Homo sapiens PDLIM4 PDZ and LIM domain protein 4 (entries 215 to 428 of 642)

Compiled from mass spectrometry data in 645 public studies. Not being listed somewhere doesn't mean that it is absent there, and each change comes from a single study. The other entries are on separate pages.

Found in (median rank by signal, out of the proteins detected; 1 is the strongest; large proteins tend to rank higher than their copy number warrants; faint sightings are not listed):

paraganglioma  #1400 of 3500 (1 study)
SK-N-SH cells (Homo sapiens with West Nile virus)  #1400 of 3200 (1 study)
skin organoid epidermis  #2100 of 7100 (1 study)
A431/CCKBR cells  #1500 of 3500 (1 study)
right atrium  #1800 of 5200 (2 studies, 1500 to 2100)
granulosa cells  #1800 of 4600 (3 studies, 850 to 3100)
HaCaT cells (Homo sapiens with Human alphaherpesvirus 1)  #2000 of 5800 (1 study)
soleus muscle  #2000 of 5800 (1 study)
BE(2)-C cells  #1900 of 5400 (2 studies, 1600 to 2300)
iPSC-derived macrophages  #2100 of 6400 (2 studies, 960 to 3300)
THP-1 macrophages (Homo sapiens with Vaccinia virus)  #2200 of 7200 (1 study)
SK-N-BE(2)-C cells  #1800 of 4700 (1 study)
WM-266-4 cells  #1300 of 2500 (1 study)
N/TERT-1 keratinocytes  #2200 of 6900 (1 study)
Calu-3 cells (Homo sapiens with Severe acute respiratory syndrome coronavirus 2)  #2300 of 7500 (2 studies, 1400 to 3200)
PANC-1 and stellate cell co-culture  #1300 of 2200 (1 study)
ES-2 cells  #1900 of 4800 (1 study)
HBLAK cells  #1300 of 2400 (1 study)
PC-3 cells  #2200 of 6900 (7 studies, 1500 to 3000)
right atrial appendage  #1700 of 3900 (1 study)
SiHa cells (Homo sapiens with Human papillomavirus type 16)  #1700 of 3900 (1 study)
RH36 cells  #1800 of 4300 (1 study)
lung tumor  #2200 of 6600 (3 studies, 1500 to 2400)
iPSC-derived cardiomyocytes  #2100 of 6300 (4 studies, 820 to 5500)
thyroid gland  #1700 of 4100 (2 studies, 1200 to 2200)
stem cell-derived cardiomyocyte aggregates  #1700 of 4000 (1 study)
143B cells  #1800 of 4500 (1 study)
glioblastoma stem cells  #1600 of 3400 (1 study)
medulloblastoma  #2500 of 8200 (1 study)
left ventricle myocardium  #1500 of 2800 (1 study)
cerebral cortex  #2100 of 5600 (1 study)
nasal mucosa  #1700 of 4000 (1 study)
medulloblastoma tumor  #2500 of 8300 (1 study)
meninges  #1500 of 3100 (1 study)
brain organoids (Homo sapiens with Oropouche virus)  #2000 of 5200 (1 study)
osteosarcoma cells  #2400 of 7100 (1 study)
SH-SY5Y cells  #2400 of 7500 (11 studies, middle half 1800 to 3100)
MDA-MB-436 cells  #1100 of 1600 (1 study)
gastric tumor tissue immune cells  #1100 of 1600 (1 study)
retinal pigment epithelium  #2400 of 7100 (1 study)
NUGC cells  #1300 of 2200 (1 study)
MDA-MB-231 cells  #2000 of 4900 (29 studies, middle half 1500 to 2400)
liver sinusoidal endothelial cells  #2400 of 6800 (1 study)
OVCAR-8 cells  #2200 of 6000 (1 study)
cultured breast cell line  #2400 of 6900 (1 study)
THP-1 macrophages  #2100 of 5200 (6 studies, 1500 to 3500)
glioblastoma tumor  #1600 of 3100 (1 study)
teratoma  #1700 of 3400 (1 study)
hippocampus  #2000 of 4700 (2 studies, 1300 to 2700)
honeycomb cyst airway  #1700 of 3500 (1 study)
limbal epithelial stem cells  #1900 of 4100 (1 study)
neuroblastoma cells  #1400 of 2300 (2 studies, 460 to 2400)
jejunal mucosa  #2400 of 6400 (1 study)
SK-MEL-239 cells  #2100 of 4700 (1 study)
iPSC-derived podocytes  #1800 of 3400 (1 study)
pancreatic tumor epithelium  #1700 of 3200 (1 study)
gingival crevicular fluid (Homo sapiens with microbial community)  #1500 of 2500 (1 study)
pancreatic cancer cells  #2600 of 7000 (2 studies, 2500 to 2700)
liver metastasis  #2600 of 7000 (1 study)
lung  #2700 of 7300 (4 studies, 1500 to 3100)
MDA-MB-231-LM2 cells  #2300 of 5600 (1 study)
iPSC-derived endothelial cells  #2600 of 6700 (1 study)
LN-18 cells  #1500 of 2300 (1 study)
anterior lens capsule  #2300 of 5500 (1 study)
A1847 cells  #2100 of 4400 (1 study)
PSN1 cells  #3000 of 8900 (1 study)
iPSC-derived neurons  #2800 of 7500 (2 studies, 2100 to 3400)
K562 cells  #2700 of 7000 (16 studies, middle half 1900 to 3800)
urothelial cells  #2800 of 7500 (1 study)
MO3.13 cells  #1800 of 3100 (1 study)
nasal epithelium ALI culture  #2100 of 4300 (1 study)
pancreas  #2500 of 6200 (3 studies, 1600 to 3600)
A375R cells  #2400 of 5600 (1 study)
cortical organoids  #2300 of 4900 (2 studies, 2100 to 2400)
THP-1 cells  #2200 of 4400 (4 studies, 940 to 3400)
kidney tubulointerstitium  #2700 of 6800 (1 study)
telencephalic organoids  #2500 of 5900 (1 study)
embryonic stem cells  #3200 of 9300 (2 studies, 2200 to 4100)
trophectoderm stem cells  #1800 of 3000 (1 study)
urothelial cells (Homo sapiens with BK polyomavirus)  #2900 of 7500 (1 study)
SW620 cells  #2900 of 7900 (1 study)
pancreatic islets  #2400 of 5200 (2 studies, 2200 to 2600)
intestine  #1600 of 2400 (2 studies, 1500 to 1800)
prostate  #1700 of 2500 (3 studies, 600 to 2900)
cerebral organoids  #2700 of 6800 (4 studies, 1600 to 3700)
bile duct  #2300 of 4600 (1 study)
HLE-B3 cells  #2300 of 4600 (1 study)
small airway  #1700 of 2600 (1 study)
nasal epithelium ALI culture (Homo sapiens with Severe acute respiratory syndrome coronavirus 2)  #2200 of 4300 (1 study)
embryoid bodies  #2900 of 7200 (1 study)
monocyte-derived macrophages  #2700 of 6300 (2 studies, 1400 to 4000)
KCNR cells  #3200 of 8700 (1 study)
ovarian tumor  #2900 of 7300 (3 studies, 1500 to 3300)
perirhinal cortex  #2400 of 4900 (1 study)
urothelial tumor cells  #2100 of 3700 (1 study)
CuFi-5 cells  #2100 of 3700 (1 study)
blastocyst  #2600 of 5800 (1 study)
SW1990 cells  #2900 of 7000 (1 study)
brown adipocytes  #1900 of 3100 (1 study)
brainstem organoids  #1900 of 3000 (1 study)
iPSC-derived midbrain dopaminergic neurons  #2900 of 6800 (2 studies, 1800 to 4000)
differentiated neural progenitor cells  #2700 of 5900 (1 study)
colon mucosa  #2200 of 3700 (4 studies, 1000 to 2600)
kidney tubules  #2500 of 5000 (1 study)
Ewing sarcoma cells  #3100 of 7300 (1 study)
iris  #1900 of 2800 (1 study)
colorectal tumor  #2300 of 4000 (5 studies, 1100 to 3100)
craniopharyngioma  #2200 of 3600 (1 study)
kidney organoids  #2200 of 3500 (1 study)
interventricular septum  #2800 of 5400 (1 study)
dermal microvascular endothelial cells  #3100 of 6700 (2 studies, 1500 to 4700)
MDA-MB-415 cells  #2400 of 4000 (1 study)
LM2 cells  #3200 of 7400 (1 study)
differentiated neurons  #2100 of 3200 (1 study)
midbrain organoids  #3000 of 6300 (1 study)
induced neurons  #3200 of 6700 (4 studies, 1700 to 4200)
CHME3 cells  #2400 of 3800 (1 study)
NCI-H1975 cells  #3500 of 7900 (1 study)
cardiac organoids  #3200 of 6600 (1 study)
metastatic pancreatic ductal adenocarcinoma tumor  #3300 of 7000 (1 study)
adrenal gland  #3300 of 6900 (2 studies, 2500 to 4100)
SCC13 cells  #2600 of 4400 (1 study)
neural progenitor cells  #3000 of 5700 (3 studies, 160 to 5000)
MIA PaCa-2 cells  #3200 of 6100 (5 studies, 2300 to 3900)
bronchoalveolar lavage fluid  #2800 of 4600 (1 study)
left atrium  #3000 of 5300 (1 study)
liver spheroids  #3200 of 5900 (1 study)
renal proximal tubular epithelial cells (Homo sapiens with BK polyomavirus)  #3600 of 7500 (1 study)
K029A cells  #3300 of 6600 (1 study)
endometrium  #2600 of 4000 (1 study)
peripheral blood mononuclear cells  #3400 of 6600 (1 study)
renal proximal tubular epithelial cells  #3700 of 7500 (1 study)
left ventricle  #3200 of 5800 (2 studies, 2900 to 3600)
CA1 region of hippocampus  #3100 of 5300 (1 study)
cervical squamous cell carcinoma cells  #3400 of 6300 (1 study)
double-positive cells  #3200 of 5800 (1 study)
H460 cells  #3500 of 6500 (1 study)
kidney  #3100 of 5200 (2 studies, 2500 to 3700)
BT-549 cells  #3400 of 6100 (2 studies, 2800 to 3900)
AGS cells  #3200 of 5300 (3 studies, 3100 to 3400)
KGN cells  #2800 of 4100 (1 study)
neurons  #3300 of 5800 (1 study)
white matter  #3200 of 5200 (2 studies, 2500 to 3900)
HEK293 cells  #4100 of 8600 (4 studies, 2900 to 5400)
PANC-1 cells  #3800 of 7200 (4 studies, 3600 to 4300)
exocrine pancreas  #3700 of 6700 (1 study)
HK-2 cells (Homo sapiens with Severe acute respiratory syndrome coronavirus 2)  #3000 of 4300 (1 study)
kidney cortex  #3600 of 6200 (1 study)
valve interstitial cells  #4000 of 7600 (1 study)
JHOC-5 cells  #3300 of 5100 (1 study)
HFFF-TERT fibroblasts (Homo sapiens with human cytomegalovirus)  #3600 of 5800 (1 study)
Jurkat cells  #4200 of 8000 (2 studies, 3400 to 5000)
transplanted colon organoids  #3200 of 4700 (1 study)
T47D cells  #3300 of 4800 (1 study)
placenta barrier model  #4000 of 7000 (1 study)
germinal vesicle oocytes  #3800 of 6000 (1 study)
hESC-derived organoids  #4200 of 7200 (1 study)
HCT116 cells  #5000 of 9900 (2 studies, 3900 to 6100)
induced pluripotent stem cells  #4400 of 7800 (8 studies, middle half 3900 to 5300)
SU.86.86 cells  #4500 of 7900 (1 study)
Ewing sarcoma xenograft tumors (Homo sapiens with Mus musculus)  #3800 of 5600 (1 study)
MAST109 cells  #4800 of 8700 (1 study)
iPSC-derived neural cells  #4700 of 8300 (1 study)
stem cell-derived cerebral organoids  #3800 of 5600 (1 study)
iPSC-derived cardiac cells  #4300 of 6800 (1 study)
MCF-7 cells  #4500 of 7600 (4 studies, 1700 to 5800)
HEK293T cells  #4600 of 8100 (6 studies, 1400 to 6100)
HUVEC-CS cells  #4000 of 5900 (1 study)
iPSC-derived neuronal cells  #4500 of 7600 (1 study)
testis  #4000 of 5700 (1 study)
Mast97 cells  #5000 of 8700 (1 study)
AML cells  #4300 of 6600 (1 study)
HT-29 cells  #4400 of 6800 (1 study)
KYSE-270 cells  #4900 of 8300 (1 study)
BT-474 cells  #4700 of 7300 (2 studies, 3000 to 6400)
colon organoids  #4800 of 7500 (1 study)
gastric cancer cell lines  #4800 of 7500 (1 study)
prefrontal cortex  #5300 of 8500 (1 study)
A2780 cells  #4900 of 7300 (1 study)
trophectoderm-like cells  #5900 of 8600 (1 study)
Merkel cell carcinoma xenograft tumor (Homo sapiens with Mus musculus)  #6600 of 11000 (1 study)
1321N1 cells  #6800 of 11000 (1 study)
LS180 cells  #7000 of 11000 (1 study)
Huh7 cells  #7100 of 11000 (1 study)

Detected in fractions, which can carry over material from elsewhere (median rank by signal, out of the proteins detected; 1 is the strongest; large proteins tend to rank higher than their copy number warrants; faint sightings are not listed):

U2OS cells, microtubule-enriched residue  #260 of 2800 (1 study)
iPSC-derived cardiac fibroblast matrix, decellularized extracellular matrix  #360 of 5700 (1 study)
U-87 MG cells, histones  #94 of 320 (1 study)
iPSC-derived motor neurons, synaptosomes  #360 of 3300 (1 study)
IMR-90 cells, insoluble fraction  #570 of 7300 (1 study)
cancer-associated myofibroblasts, culture medium  #250 of 1000 (1 study)
glioblastoma cells, mitochondria-associated membranes  #680 of 7500 (1 study)
engineered vascular tissue, ECM-enriched extract (guanidine)  #760 of 7800 (1 study)
aorta, whole extract  #420 of 2000 (1 study)
myotubes, culture medium  #470 of 2500 (1 study)
IMR-90 cells, soluble fraction  #870 of 7100 (1 study)
fibroblasts, mitochondria  #540 of 2300 (1 study)
fibroblasts, nucleus  #960 of 6600 (1 study)
iPSC-derived astrocytes, extracellular vesicles  #720 of 3600 (1 study)
N/TERT keratinocytes, cell surface  #670 of 2800 (1 study)
iPSC-derived astrocytes, extracellular vesicles (Homo sapiens with JC polyomavirus)  #790 of 3600 (1 study)
engineered vascular tissue, soluble extract  #1200 of 8100 (1 study)
fibroblasts, nucleus (Homo sapiens with Murine respirovirus)  #1100 of 6600 (1 study)
MDA-MB-231 cells, membranes  #970 of 4300 (1 study)
U2OS cells, mitochondrial membranes  #1000 of 3600 (1 study)
HBEC34-KT cells, culture medium  #1300 of 5000 (1 study)
SW480 cells, culture medium  #1400 of 5100 (1 study)

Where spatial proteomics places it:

dense cytosol  MRC-5 cells, fibroblasts
cytosol  HFFF2 cells, HEK293 cells, SGBS adipocytes
cytoplasm  MRC-5 cells

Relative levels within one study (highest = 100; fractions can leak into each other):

thyroid cancer cells 100, pleura cancer cell lines 75, central nervous system cancer cell lines 36, bone cancer cell lines 33, down to prostate cancer cell lines 2
HCC1187 cells 100, HCC70 cells 72, HCC1937 cells 61, BT-549 cells 33, down to LCC2 cells 20
HCC38 cells 100, HCC1143 cells 87, HCC1419 cells 19, CAL-51 cells 17, down to SUM149PT cells 12
HCC1937 cells 100, MDA-MB-231 cells 94, BT-549 cells 19, HCC1599 cells 18, down to HCC2157 cells 16
hepatic stellate cells 100, liver sinusoidal endothelial cells 26